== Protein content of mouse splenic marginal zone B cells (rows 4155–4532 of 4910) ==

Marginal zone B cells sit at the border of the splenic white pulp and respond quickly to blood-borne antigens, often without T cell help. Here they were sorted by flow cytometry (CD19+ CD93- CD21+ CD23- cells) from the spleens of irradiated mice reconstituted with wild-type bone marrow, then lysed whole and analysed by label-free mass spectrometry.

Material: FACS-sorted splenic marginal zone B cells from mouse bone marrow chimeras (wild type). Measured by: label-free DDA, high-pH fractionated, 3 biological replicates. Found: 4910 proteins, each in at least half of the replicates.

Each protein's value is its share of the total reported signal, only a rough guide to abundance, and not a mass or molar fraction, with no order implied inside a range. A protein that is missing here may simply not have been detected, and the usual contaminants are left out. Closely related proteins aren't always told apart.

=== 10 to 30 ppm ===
- Akap9 – A-kinase anchor protein 9
- Ano10 – Anoctamin-10
- Brd1 – Bromodomain-containing protein 1
- Cog2 – Conserved oligomeric Golgi complex subunit 2
- Cog6 – Conserved oligomeric Golgi complex subunit 6
- Cryz – Quinone oxidoreductase
- Fabp5 – Fatty acid-binding protein 5
- Med24 – Mediator of RNA polymerase II transcription subunit 24
- Med8 – Mediator of RNA polymerase II transcription subunit 8
- Mtmr9 – Myotubularin-related protein 9
- Paxx – Protein PAXX
- Pdxdc1 – Pyridoxal-dependent decarboxylase domain-containing protein 1
- Pigk – GPI-anchor transamidase
- Prmt7 – Protein arginine N-methyltransferase 7
- Rbmx – RNA-binding motif protein, X chromosome
- Rtf2 – Replication termination factor 2
- Senp3 – Sentrin-specific protease 3
- Shoc2 – Leucine-rich repeat protein SHOC-2
- Tmem186 – Transmembrane protein 186
- Tomm22 – Mitochondrial import receptor subunit TOM22 homolog
- Trub1 – Pseudouridylate synthase TRUB1
- Wdr76 – WD repeat-containing protein 76
- Xpa – DNA repair protein complementing XP-A cells homolog
- Ythdf1 – YTH domain-containing family protein 1

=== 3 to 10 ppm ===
- Aasdh – Beta-alanine-activating enzyme
- Abhd16a – Phosphatidylserine lipase ABHD16A
- Adat1 – tRNA-specific adenosine deaminase 1
- Adat2 – tRNA-specific adenosine deaminase 2
- Afg3l1 – Mitochondrial inner membrane m-AAA protease component AFG3L1
- Ahnak – AHNAK nucleoprotein
- Aida – Axin interactor, dorsalization-associated protein
- Akap11 – A kinase anchor protein 11
- Alg1 – Chitobiosyldiphosphodolichol beta-mannosyltransferase
- Alkbh3 – Alpha-ketoglutarate-dependent dioxygenase alkB homolog 3
- Alkbh7 – Alpha-ketoglutarate-dependent dioxygenase alkB homolog 7, mitochondrial
- Anapc7 – Anaphase-promoting complex subunit 7
- Ankrd54 – Ankyrin repeat domain-containing protein 54
- Ap1s1 – AP-1 complex subunit sigma-1A
- Ap3s1 – AP-3 complex subunit sigma-1
- Aplf – Aprataxin and PNK-like factor
- Arg1 – Arginase-1
- Arhgef18 – Rho guanine nucleotide exchange factor 18
- Arl3 – ADP-ribosylation factor-like protein 3
- Asah1 – Acid ceramidase
- Ascc1 – Activating signal cointegrator 1 complex subunit 1
- Ascc3 – Activating signal cointegrator 1 complex subunit 3
- Atg4b – Cysteine protease ATG4B
- Atp2b1 – Plasma membrane calcium-transporting ATPase 1
- Atp2c1 – Calcium-transporting ATPase type 2C member 1
- Atp6ap1 – V-type proton ATPase subunit S1
- Atp6ap2 – Renin receptor
- Baz2a – Bromodomain adjacent to zinc finger domain protein 2A
- Bcas3 – BCAS3 microtubule associated cell migration factor
- Bicra – BRD4-interacting chromatin-remodeling complex-associated protein
- Bicral – BRD4-interacting chromatin-remodeling complex-associated protein-like
- Birc6 – Dual E2 ubiquitin-conjugating enzyme/E3 ubiquitin-protein ligase BIRC6
- Bltp3b – Bridge-like lipid transfer protein family member 3B
- Bola3 – BolA-like protein 3
- Brat1 – Integrator complex assembly factor BRAT1
- Brd9 – Bromodomain-containing protein 9
- C2cd5 – C2 domain-containing protein 5
- Caap1 – Caspase activity and apoptosis inhibitor 1
- Card6 – Caspase recruitment domain family, member 6
- Casp9 – Caspase-9
- Ccdc117 – Coiled-coil domain-containing protein 117
- Ccdc71l – Coiled-coil domain containing 71 like
- Ccdc90b – Coiled-coil domain-containing protein 90B, mitochondrial
- Cdc123 – Translation initiation factor eIF2 assembly protein
- Cdca7l – Cell division cycle-associated 7-like protein
- Cdk17 – Cyclin-dependent kinase 17
- Cdkal1 – Threonylcarbamoyladenosine tRNA methylthiotransferase
- Cdyl – Chromodomain Y-like protein
- Cenpu – Centromere protein U
- Cep120 – Centrosomal protein of 120 kDa
- Cep192 – Centrosomal protein 192
- Ciao3 – Cytosolic iron-sulfur assembly component 3
- Clasp1 – CLIP-associating protein 1
- Clu – Clusterin
- Coa6 – Cytochrome c oxidase assembly factor 6 homolog
- Coa7 – Cytochrome c oxidase assembly factor 7
- Cog3 – Conserved oligomeric Golgi complex subunit 3
- Commd9 – COMM domain-containing protein 9
- Crbn – Protein cereblon
- Cript – Cysteine-rich PDZ-binding protein
- Crtc1 – CREB-regulated transcription coactivator 1
- Cul4a – Cullin-4A
- Cux1 – Protein CASP
- Cyb5r1 – NADH-cytochrome b5 reductase 1
- Cyhr1 – Cysteine and histidine-rich protein 1
- Daglb – Diacylglycerol lipase-beta
- Ddx60 – DExD/H box helicase 60
- Dennd6a – Protein DENND6A
- Dgka – Diacylglycerol kinase alpha
- Diaph2 – Protein diaphanous homolog 2
- Dnajb4 – DnaJ homolog subfamily B member 4
- Dnajc1 – DnaJ homolog subfamily C member 1
- Dnajc17 – DnaJ homolog subfamily C member 17
- Dtx1 – E3 ubiquitin-protein ligase DTX1
- Dynlt1 – Dynein light chain Tctex-type 1
- Eif4e2 – Eukaryotic translation initiation factor 4E type 2
- Elf2 – ETS-related transcription factor Elf-2
- Elk3 – ETS domain-containing protein Elk-3
- Elp5 – Elongator complex protein 5
- Epc1 – Enhancer of polycomb homolog 1
- Ergic2 – Endoplasmic reticulum-Golgi intermediate compartment protein 2
- Ess2 – Splicing factor ESS-2 homolog
- Fadd – FAS-associated death domain protein
- Fam118b – Protein FAM118B
- Fam151b – Protein FAM151B
- Fars2 – Phenylalanine--tRNA ligase, mitochondrial
- Fastkd2 – FAST kinase domain-containing protein 2, mitochondrial
- Fbxo3 – F-box only protein 3
- Fig4 – Polyphosphoinositide phosphatase
- Fiz1 – Flt3-interacting zinc finger protein 1
- Flot2 – Flotillin-2
- Fxr2 – RNA-binding protein FXR2
- Gatb – Glutamyl-tRNA(Gln) amidotransferase subunit B, mitochondrial
- Gcfc2 – Intron Large complex component GCFC2
- Gdap2 – Ganglioside-induced differentiation-associated protein 2
- Gemin4 – Gem (Nuclear organelle) associated protein 4
- Gga3 – ADP-ribosylation factor-binding protein GGA3
- Gigyf1 – GRB10-interacting GYF protein 1
- Gipc1 – PDZ domain-containing protein GIPC1
- Git1 – ARF GTPase-activating protein GIT1
- Gnpda2 – Glucosamine-6-phosphate deaminase 2
- Golph3l – Golgi phosphoprotein 3-like
- Gosr1 – Golgi SNAP receptor complex member 1
- Gpn1 – GPN-loop GTPase 1
- Gpr89 – Golgi pH regulator
- Grn – Progranulin
- Gstm1 – Glutathione S-transferase Mu 1
- Gtf2e2 – General transcription factor IIE subunit 2
- Gtf2h1 – General transcription factor IIH subunit 1
- Gtpbp3 – 5-taurinomethyluridine-[tRNA] synthase subunit GTPB3, mitochondrial
- Gtpbp8 – GTP-binding protein 8
- Guf1 – Translation factor Guf1, mitochondrial
- Haus6 – HAUS augmin-like complex, subunit 6
- Heatr6 – HEAT repeat-containing protein 6
- Hells – Lymphocyte-specific helicase
- Hira – Protein HIRA
- Hmgxb4 – High mobility group protein 2-like 1
- Hps5 – BLOC-2 complex member HPS5
- Hspa2 – Heat shock-related 70 kDa protein 2
- Htatip2 – Protein HTATIP2
- Hycc1 – Hyccin
- Ifrd2 – Interferon-related developmental regulator 2
- Il4i1 – L-amino-acid oxidase
- Inf2 – Inverted formin-2
- Ing3 – Inhibitor of growth protein 3
- Ino80 – Chromatin-remodeling ATPase INO80
- Ino80c – INO80 complex subunit C
- Inpp5k – Inositol polyphosphate 5-phosphatase K
- Ints15 – Integrator complex subunit 15
- Ipo8 – Importin-8
- Irf2 – Interferon regulatory factor 2
- Itch – E3 ubiquitin-protein ligase Itchy
- Jakmip1 – Janus kinase and microtubule-interacting protein 1
- Jmjd1c – Probable JmjC domain-containing histone demethylation protein 2C
- Jmjd6 – Bifunctional arginine demethylase and lysyl-hydroxylase JMJD6
- Kat2a – Histone acetyltransferase KAT2A
- Kbtbd4 – Kelch repeat and BTB domain-containing protein 4
- Kdm1b – Lysine-specific histone demethylase 1B
- Kdm6a – Lysine-specific demethylase 6A
- Keap1 – Kelch-like ECH-associated protein 1
- Kiaa2013 – Uncharacterized protein KIAA2013
- Klhdc4 – Kelch domain-containing protein 4
- Klhl36 – Kelch-like protein 36
- Kpna2 – Importin subunit alpha-1
- Lamtor5 – Ragulator complex protein LAMTOR5
- Larp4b – La-related protein 4B
- Leng1 – Leukocyte receptor cluster member 1 homolog
- Leng8 – Leukocyte receptor cluster member 8 homolog
- Lig1 – DNA ligase 1
- Limk2 – LIM domain kinase 2
- Lipa – Lysosomal acid lipase/cholesteryl ester hydrolase
- Lrrc20 – Leucine-rich repeat-containing protein 20
- Lrrk1 – Leucine-rich repeat serine/threonine-protein kinase 1
- Lsm1 – U6 snRNA-associated Sm-like protein LSm1
- Ltn1 – E3 ubiquitin-protein ligase listerin
- Ltv1 – Protein LTV1 homolog
- Macir – Macrophage immunometabolism regulator
- Map3k3 – Mitogen-activated protein kinase kinase kinase 3
- Mapk7 – Mitogen-activated protein kinase 7
- Mdm1 – Nuclear protein MDM1
- Med12 – Mediator of RNA polymerase II transcription subunit 12
- Med14 – Mediator of RNA polymerase II transcription subunit 14
- Med23 – Mediator of RNA polymerase II transcription subunit 23
- Med27 – Mediator of RNA polymerase II transcription subunit 27
- Med4 – Mediator of RNA polymerase II transcription subunit 4
- Mindy2 – Ubiquitin carboxyl-terminal hydrolase MINDY-2
- Mki67 – Proliferation marker protein Ki-67
- Mlh1 – DNA mismatch repair protein Mlh1
- Mlst8 – Target of rapamycin complex subunit LST8
- Mocs1 – Molybdenum cofactor biosynthesis protein 1
- Mrgbp – MRG/MORF4L-binding protein
- Mroh1 – Maestro heat-like repeat-containing protein family member 1
- Mrpl47 – Large ribosomal subunit protein uL29m
- Msh3 – DNA mismatch repair protein Msh3
- Mtg1 – Mitochondrial ribosome-associated GTPase 1
- Mtmr12 – Myotubularin-related protein 12
- Mtmr6 – Phosphatidylinositol-3,5-bisphosphate 3-phosphatase MTMR6
- Myo1f – Unconventional myosin-If
- Mysm1 – Deubiquitinase MYSM1
- N4bp2 – NEDD4-binding protein 2-like 2
- N4bp2l2 – NEDD4-binding protein 2-like 2
- Naa35 – N-alpha-acetyltransferase 35, NatC auxiliary subunit
- Nadsyn1 – Glutamine-dependent NAD(+) synthetase
- Naglu – Alpha-N-acetylglucosaminidase
- Nars2 – Asparaginyl-tRNA synthetase
- Nbeal2 – Neurobeachin-like protein 2
- Ncdn – Neurochondrin
- Ncoa2 – Nuclear receptor coactivator 2
- Ndufaf1 – Complex I intermediate-associated protein 30, mitochondrial
- Nedd1 – Protein NEDD1
- Nemp1 – Nuclear envelope integral membrane protein 1
- Nepro – Nucleolus and neural progenitor protein
- Nfya – Nuclear transcription factor Y subunit alpha
- Nkrf – NF-kappa-B-repressing factor
- Nme7 – Nucleoside diphosphate kinase homolog 7
- Notch2 – Neurogenic locus notch homolog protein 2
- Nsun5 – 28S rRNA (cytosine-C(5))-methyltransferase
- Nsun6 – tRNA (cytosine(72)-C(5))-methyltransferase NSUN6
- Ntmt1 – N-terminal Xaa-Pro-Lys N-methyltransferase 1
- Nufip2 – FMR1-interacting protein NUFIP2
- Nup42 – Nucleoporin NUP42
- Optn – Optineurin
- Orc2 – Origin recognition complex subunit 2
- Orc3 – Origin recognition complex subunit 3
- Otud6b – Deubiquitinase OTUD6B
- Oxnad1 – Oxidoreductase NAD-binding domain-containing protein 1
- Pacc1 – Proton-activated chloride channel
- Pank4 – 4'-phosphopantetheine phosphatase
- Patl1 – Protein PAT1 homolog 1
- Paxip1 – PAX-interacting protein 1
- Pcm1 – Pericentriolar material 1 protein
- Pdcd2 – Programmed cell death protein 2
- Pdcl – Phosducin-like protein
- Pdlim7 – PDZ and LIM domain protein 7
- Pdp1 – [Pyruvate dehydrogenase [acetyl-transferring]]-phosphatase 1, mitochondrial
- Pdxp – Chronophin
- Pecr – Peroxisomal trans-2-enoyl-CoA reductase
- Pex11b – Peroxisomal membrane protein 11B
- Pfn2 – Profilin-2
- Pgghg – Protein-glucosylgalactosylhydroxylysine glucosidase
- Phf12 – PHD finger protein 12
- Phf20l1 – PHD finger protein 20-like protein 1
- Phkb – Phosphorylase b kinase regulatory subunit beta
- Phospho2 – Pyridoxal phosphate phosphatase PHOSPHO2
- Pigb – GPI alpha-1,2-mannosyltransferase 3
- Pikfyve – 1-phosphatidylinositol 3-phosphate 5-kinase
- Plcl2 – Inactive phospholipase C-like protein 2
- Pofut1 – GDP-fucose protein O-fucosyltransferase 1
- Pola1 – DNA polymerase alpha catalytic subunit
- Polm – DNA-directed DNA/RNA polymerase mu
- Pot1 – Protection of telomeres protein 1
- Ppfia1 – Ppfia1 protein
- Ppp1r14b – Protein phosphatase 1 regulatory subunit 14B
- Ppp4r1 – Serine/threonine-protein phosphatase 4 regulatory subunit 1
- Pptc7 – Protein phosphatase PTC7 homolog
- Prdm10 – PR domain zinc finger protein 10
- Prim2 – DNA primase large subunit
- Prkca – Protein kinase C alpha type
- Prkci – Protein kinase C iota type
- Prr12 – Proline-rich protein 12
- Prr14 – Proline-rich protein 14
- Ptcd2 – Pentatricopeptide repeat-containing protein 2, mitochondrial
- Ptpn14 – Tyrosine-protein phosphatase non-receptor type 14
- Ptpn22 – Tyrosine-protein phosphatase non-receptor type 22
- Q3U6N9 – UPF0488 protein C8orf33 homolog
- Q5XFZ0 – UPF0711 protein C18orf21 homolog
- Q9CYI0 – Protein Njmu-R1
- Rab28 – Ras-related protein Rab-28
- Rabep1 – Rab GTPase-binding effector protein 1
- Rabepk – Rab9 effector protein with kelch motifs
- Rabl3 – Rab-like protein 3
- Rabl6 – Rab-like protein 6
- Rai1 – Retinoic acid-induced protein 1
- Rasa1 – Ras GTPase-activating protein 1
- Rbms1/Rbms3 – RNA-binding motif, single-stranded-interacting protein 1
- Rbmx2 – RNA-binding motif protein, X-linked 2
- Rest – RE1-silencing transcription factor
- Rif1 – Telomere-associated protein RIF1
- Rmdn3 – Regulator of microtubule dynamics protein 3
- Rnf14 – E3 ubiquitin-protein ligase RNF14
- Rnf25 – E3 ubiquitin-protein ligase RNF25
- Rnf7 – RING-box protein 2
- Rras – Ras-related protein R-Ras
- Rreb1 – Ras-responsive element-binding protein 1
- Rrm2b – Ribonucleoside-diphosphate reductase subunit M2 B
- Rsrc2 – Arginine/serine-rich coiled-coil protein 2
- S100pbp – S100P-binding protein
- Samd9l – Sterile alpha motif domain-containing protein 9-like
- Sbf1 – Myotubularin-related protein 5
- Scrib – Protein scribble homolog
- Sergef – Secretion-regulating guanine nucleotide exchange factor
- Setd1b – Histone-lysine N-methyltransferase SETD1B
- Sharpin – Sharpin
- Slc1a5 – Neutral amino acid transporter B(0)
- Slc25a10 – Mitochondrial dicarboxylate carrier
- Slc30a6 – Zinc transporter 6
- Smg5 – Nonsense-mediated mRNA decay factor SMG5
- Smg6 – Telomerase-binding protein EST1A
- Smpd2 – Sphingomyelin phosphodiesterase 2
- Smyd3 – Histone-lysine N-methyltransferase SMYD3
- Spg11 – Spatacsin
- Spns1 – Protein spinster homolog 1
- Spty2d1 – Protein SPT2 homolog
- Srd5a3 – Polyprenal reductase
- Srpk2 – SRSF protein kinase 2
- Stau1 – Double-stranded RNA-binding protein Staufen homolog 1
- Supt7l – STAGA complex 65 subunit gamma
- Syne1 – Nesprin-1
- Tacc1 – Transforming acidic coiled-coil-containing protein 1
- Taf2 – Transcription initiation factor TFIID subunit 2
- Taf8 – Transcription initiation factor TFIID subunit 8
- Tbc1d10b – TBC1 domain family member 10B
- Tbc1d13 – TBC1 domain family member 13
- Tbc1d20 – TBC1 domain family member 20
- Tbc1d8b – TBC1 domain family member 8B
- Tbck – TBC domain-containing protein kinase-like protein
- Tceanc2 – Transcription elongation factor A N-terminal and central domain-containing protein 2
- Tcf20 – Transcription factor 20
- Tdp2 – Tyrosyl-DNA phosphodiesterase 2
- Tdrd3 – Tudor domain-containing protein 3
- Tecpr1 – Tectonin beta-propeller repeat-containing protein 1
- Tefm – Transcription elongation factor, mitochondrial
- Tent2 – Poly(A) RNA polymerase GLD2
- Tfb1m – Dimethyladenosine transferase 1, mitochondrial
- Tgfbr2 – TGF-beta receptor type-2
- Tgm2 – Protein-glutamine gamma-glutamyltransferase 2
- Tgs1 – Trimethylguanosine synthase
- Thada – tRNA (32-2'-O)-methyltransferase regulator THADA
- Timm21 – Mitochondrial import inner membrane translocase subunit Tim21
- Tmed4 – Transmembrane emp24 domain-containing protein 4
- Tmem106b – Transmembrane protein 106B
- Tmem126b – Complex I assembly factor TMEM126B, mitochondrial
- Tmem131l – Transmembrane protein 131-like
- Tmf1 – TATA element modulatory factor
- Tnks1bp1 – 182 kDa tankyrase-1-binding protein
- Top3b – DNA topoisomerase 3-beta-1
- Tor1aip2 – Torsin-1A-interacting protein 2
- Tpst2 – Protein-tyrosine sulfotransferase 2
- Trappc9 – Trafficking protein particle complex subunit 9
- Trim30a – Tripartite motif-containing protein 30A
- Trim32 – E3 ubiquitin-protein ligase TRIM32
- Trip11 – Thyroid hormone receptor interactor 11
- Trmt1 – tRNA (guanine(26)-N(2))-dimethyltransferase
- Trmu – Mitochondrial tRNA-specific 2-thiouridylase 1
- Tsen54 – tRNA-splicing endonuclease subunit Sen54
- Tspan14 – Tetraspanin-14
- Ttf1 – Transcription termination factor 1
- Tyw1 – S-adenosyl-L-methionine-dependent tRNA 4-demethylwyosine synthase TYW1
- Ubap2 – Ubiquitin-associated protein 2
- Ube2e3/Ube2e2 – Ubiquitin-conjugating enzyme E2 E3
- Uchl1 – Ubiquitin carboxyl-terminal hydrolase isozyme L1
- Ugdh – UDP-glucose 6-dehydrogenase
- Ulk3 – Serine/threonine-protein kinase ULK3
- Unc45a – Protein unc-45 homolog A
- Uqcc2 – Ubiquinol-cytochrome c reductase complex assembly factor 2
- Uros – Uroporphyrinogen-III synthase
- Usp11 – Ubiquitin carboxyl-terminal hydrolase 11
- Usp36 – Ubiquitin carboxyl-terminal hydrolase 36
- Uvssa – UV-stimulated scaffold protein A
- Vps8 – Vacuolar protein sorting-associated protein 8 homolog
- Wdr45b – WD repeat domain phosphoinositide-interacting protein 3
- Wdr48 – WD repeat-containing protein 48
- Wwp2 – NEDD4-like E3 ubiquitin-protein ligase WWP2
- Xrcc4 – DNA repair protein XRCC4
- Xxylt1 – Xyloside xylosyltransferase 1
- Ythdc2 – 3'-5' RNA helicase YTHDC2
- Zbtb21 – Zinc finger and BTB domain containing 21
- Zbtb7a – Zinc finger and BTB domain-containing protein 7A
- Zfp36l1 – mRNA decay activator protein ZFP36L1
- Zfpl1 – Zinc finger protein-like 1
- Zfyve26 – Zinc finger FYVE domain-containing protein 26
- Znf771 – Zinc finger protein 771
- Znf865 – Zinc finger protein 865
- Zscan21 – Zinc finger and SCAN domain-containing protein 21